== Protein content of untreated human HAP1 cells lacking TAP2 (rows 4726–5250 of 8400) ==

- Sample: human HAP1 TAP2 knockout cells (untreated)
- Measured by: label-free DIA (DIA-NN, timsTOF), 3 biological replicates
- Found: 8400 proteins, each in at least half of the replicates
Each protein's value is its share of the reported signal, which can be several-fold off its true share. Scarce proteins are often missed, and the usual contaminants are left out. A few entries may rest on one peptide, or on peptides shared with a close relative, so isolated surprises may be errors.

gene	abundance (ppm)
MRPL18	35
ERLEC1	35
ARHGAP21	35
PLSCR1	35
ARHGEF12	35
NEK6	35
DDX11	35
POLE2	35
ARFGAP3	35
WASHC2A	35
SLC35A2	35
DHX32	35
SETMAR	35
MAGED4	35
ABHD11	35
WDCP	35
CHURC1	35
EXOC6	35
MOCS2	35
EMILIN3	35
GATM	35
ATRAID	35
LIN28B	35
FMNL2	35
USP36	35
CLTCL1	35
ISCA2	35
SALL2	35
STIM1	35
DMAC2	35
STK38L	35
DSN1	35
POLE4	35
MOSPD2	35
CYB5R1	35
MAP4K5	35
SIL1	35
NAPG	35
MFSD10	35
ARG2	35
FAM114A2	35
ANKS1A	35
TYW5	35
CYTH3	35
ROMO1	35
CHDH	35
ATP10D	35
CAMSAP3	35
PIAS4	35
NHSL1	35
ASDURF	35
OTUD4	35
TYMP	35
SCFD2	35
NEDD1	35
FKBP15	35
AGPAT5	35
NDUFB4	35
BAIAP2	35
CENPC	35
NCOR2	35
RADX	35
AGRN	35
ARHGEF18	35
KDM5A	35
SPECC1	35
AVL9	35
SLC30A9	35
OTULIN	35
WDR7	35
STXBP4	35
SELENOO	35
SMAP2	35
CTCF	34
UHRF2	34
RCHY1	34
SLC35F6	34
SRSF4	34
VEZT	34
SPIRE1	34
CBL	34
RABEP2	34
PEX11B	34
PAGR1	34
EPHA4	34
FIGNL1	34
CIAO3	34
STARD3NL	34
PKP2	34
AKT3	34
ZNF346	34
ANKRD52	34
SSNA1	34
ALMS1	34
HID1	34
NT5C3B	34
POMGNT1	34
TTL	34
IFI30	34
RABL2A/RABL2B	34
SIRT5	34
NADK	34
SEL1L	34
ACTR8	34
TBK1	34
PUS3	34
YAP1	34
OXSM	34
BIRC5	34
SLC33A1	34
UTP11	34
DGCR8	34
S100A11	34
FSTL1	34
ERMP1	34
PSMB9	34
TMED8	34
TES	34
CHCHD4	34
NLRX1	34
GRPEL2	34
ARMC5	34
RAMAC	34
ZNF813	34
PTPN13	34
ABCC4	34
ZFHX3	34
AMACR	34
HEATR5A	34
MAP1A	34
KBTBD2	34
URI1	34
CNNM3	34
KDM3A	34
GPATCH11	34
RAB24	34
TENT4B	34
SMTN	34
IREB2	34
FGF2	34
CASP2	34
MOB3B	34
EXOG	34
SLC38A1	34
GOLGA5	34
ABR	34
APTX	34
PLIN2	34
MED18	34
CDKN2A	34
UFM1	34
UNC13B	34
FOXP4	34
NFRKB	34
PKP4	34
SCAPER	34
NCOA6	34
FBXL20	34
WDR13	34
PTPMT1	34
OCLN	34
CNOT6	34
ZFYVE21	34
ARMC8	34
ORC6	34
ALG2	33
HSPG2	33
KCMF1	33
RPAP2	33
SQOR	33
DYNLT1	33
PABIR2	33
SYNGR3	33
CTDNEP1	33
HMBOX1	33
CLN5	33
TNRC6B	33
PIAS2	33
TBC1D9	33
TBCEL	33
ZNF384	33
SCARF2	33
POU3F4	33
UBP1	33
TMEM35A	33
MED29	33
PPP1R9B	33
PNPLA8	33
DYM	33
ATG5	33
PWWP2A	33
COMMD8	33
TOM1L1	33
NKTR	33
UEVLD	33
BNIP1	33
MEX3A	33
JMY	33
TFDP1	33
TLE5	33
SZRD1	33
NCBP2AS2	33
KBTBD11	33
LGALS8	33
XYLB	33
ZNF668	33
PRKACB	33
TYW3	33
GNAZ	33
HOXA10	33
LIPE	33
TLE1	33
PIKFYVE	33
TRIM3	33
COMTD1	33
SENP1	33
ICE2	33
CTNNA2	33
EGLN1	33
TECPR1	33
TEX30	33
RAB28	33
KDM1B	33
FAM169A	33
PARP12	33
FAM76B	33
GDAP1	33
CELF2	33
FAT1	33
DNAJB12	33
PDP1	33
NMNAT1	33
ABCA3	33
SHC1	33
MED25	33
LAMTOR3	33
DPH6	33
RNF25	33
HEXIM1	32
MTMR14	32
COX10	32
PDPK1	32
KDM4B	32
MIS18BP1	32
ATRN	32
MAN2C1	32
USP32	32
PHF10	32
ATP7A	32
ZBTB8OS	32
CDK17	32
MPHOSPH6	32
FAM8A1	32
NUDT9	32
USP34	32
SELENOT	32
TSPAN13	32
N4BP1	32
MOCS3	32
SLC12A9	32
PALM3	32
DNAJC21	32
PPCDC	32
TMEM65	32
RMC1	32
NSRP1	32
CRAT	32
NCKIPSD	32
SRR	32
SELENON	32
SLC25A29	32
PARP16	32
PARP9	32
TMEM87A	32
COG3	32
AIG1	32
SERINC3	32
GSTZ1	32
CNNM4	32
RDH10	32
R3HDM1	32
GXYLT1	32
KANK1	32
RPS6KB1	32
DOCK11	32
VPS13A	32
YIPF5	32
ALG6	32
TMLHE	32
PEX1	32
UQCC1	32
PTPRJ	32
ZBTB5	32
DCAF11	32
MSL3	32
TRIAP1	32
DOCK6	32
NSMCE3	32
PLEKHA2	32
PAXIP1	32
TMEM181	32
NAT14	32
CREB1	32
ASAP3	32
MRPL55	32
ABCD1	32
MRPL27	32
CRBN	32
SESN2	32
DPH1	32
SELENOS	32
DUS1L	32
TOMM6	32
GLCE	32
MLST8	32
FAM83D	32
SLC20A1	32
SKI	32
MGST3	32
TRAPPC5	32
BRCA1	32
TOR1AIP2	32
MAPKAPK2	32
CAMK1D	32
HOXC8	31
NHERF2	31
SH3GLB2	31
ACSF2	31
PPP3CB	31
SPATA20	31
CCNDBP1	31
RFX7	31
ACAD8	31
RNF123	31
DMXL1	31
WDR20	31
OSBPL6	31
SYNGR1	31
ZMAT2	31
APLP2	31
PRKAB1	31
COX19	31
CNOT10	31
CORO2A	31
WDR54	31
WDR26	31
TBC1D2B	31
GSTM3	31
MEAK7	31
COMMD3	31
DCAF4	31
PBX1	31
SCAF1	31
WRAP73	31
NDUFAF5	31
P3H4	31
FXN	31
CYSTM1	31
ISG20L2	31
PHPT1	31
CCDC88C	31
NSMAF	31
PRKCA	31
MAPK9	31
ZNF516	31
SHROOM2	31
FYCO1	31
RREB1	31
ARMC10	31
SSBP3	31
MBIP	31
ZFAND1	31
MACROH2A2	31
NPAT	31
EXTL2	31
ING3	31
POP4	31
MYH11	31
SRA1	31
PLEKHG4	31
GPAT4	31
HINT3	31
STX8	31
PRUNE1	31
PJA2	31
BRMS1	31
MECR	31
TYW1	31
COX11	31
TRPT1	31
DTX3L	31
ARPC5L	31
AMZ2	31
SP1	31
SIRT6	31
OSTC	31
BRIP1	31
POMGNT2	31
RNF5	31
MAP4K2	31
MFN1	31
DDHD1	31
NOTCH2	31
SNX30	31
TOLLIP	31
STARD10	31
SDR39U1	31
YIF1A	31
CHAC2	31
SSH2	31
UNK	31
WDR59	31
WDR45	31
MAP4K3	31
MBD2	31
MRC2	31
NAGLU	31
CC2D1B	31
MRGBP	31
ECE1	31
AKAP10	31
TTC7B	31
MCEE	31
GSKIP	31
PTPRS	30
FBXO38	30
ATAD2B	30
CDC7	30
FSAF1	30
CRABP2	30
IQSEC1	30
AGTPBP1	30
GIT2	30
RMI2	30
ING5	30
MT-ND1	30
CENPX	30
INO80C	30
DYNC2H1	30
CCDC9	30
TAF1	30
SMG9	30
LIAS	30
RC3H2	30
TRMU	30
EP400P1	30
MSH4	30
CENPI	30
ADAM17	30
WDR83	30
CCDC71	30
MANBA	30
PARS2	30
CDAN1	30
MAPKAPK3	30
DIP2A	30
STON1	30
TSEN54	30
TNFRSF10A	30
RUNX3	30
CKAP2L	30
SLC19A1	30
HPS3	30
TARS3	30
MED8	30
NISCH	30
SNIP1	30
GTPBP6	30
DAG1	30
LRRC42	30
MIEF1	30
TSC22D1	30
MARCHF6	30
GALNT1	30
LMF2	30
SESTD1	30
SFT2D3	30
ADGRE5	30
SIRT3	30
SLC25A17	30
ELP5	30
PIGO	30
SETD2	30
MAN1B1	30
SLC12A4	30
FBRS	30
TAPT1	30
MICAL1	30
ARRB1	30
COX18	30
ARMH3	30
DCAF10	30
DNAJB6	30
HIF1AN	30
CTDSP1	30
QSER1	30
IBTK	30
DVL3	30
LRRC8A	30
TXNDC15	30
COQ4	30
BID	30
LIN9	30
EIF4ENIF1	30
GTPBP10	30
UBAC1	30
STX6	30
PBXIP1	30
DTNBP1	29
PRR14L	29
BORCS5	29
NOTCH1	29
MRPL49	29
MMACHC	29
ANAPC10	29
ETNK1	29
ZFP36L2	29
ZNF536	29
WDFY3	29
ULBP2	29
ARL5B	29
CASTOR2	29
MET	29
FBXO4	29
MMADHC	29